htpG – Chaperone protein HtpG, Citrobacter rodentium

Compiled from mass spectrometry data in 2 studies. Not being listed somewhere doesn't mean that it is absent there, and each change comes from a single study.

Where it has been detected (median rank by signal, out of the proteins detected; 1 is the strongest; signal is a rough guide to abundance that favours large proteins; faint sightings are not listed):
colon epithelium (Mus musculus with Citrobacter rodentium) [no. 3200 of 6300 (1 study)]

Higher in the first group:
wild-type C. rodentium-attached cells (6 dpi) vs uninfected [EpCAM+ colonic epithelial cells sorted from distal colon of C57BL/6 mice]: 19-fold (n=3)
CRM12 C. rodentium-attached cells (6 dpi) vs uninfected [EpCAM+ colonic epithelial cells sorted from distal colon of C57BL/6 mice]: 7-fold (n=3)
C. rodentium-attached vs non-attached cells, wild-type infection at 6 dpi [EpCAM+ colonic epithelial cells sorted from distal colon of C57BL/6 mice]: 10-fold (n=3)
C. rodentium-attached vs non-attached cells, CRM12 infection at 6 dpi [EpCAM+ colonic epithelial cells sorted from distal colon of C57BL/6 mice]: 4.1-fold (n=3)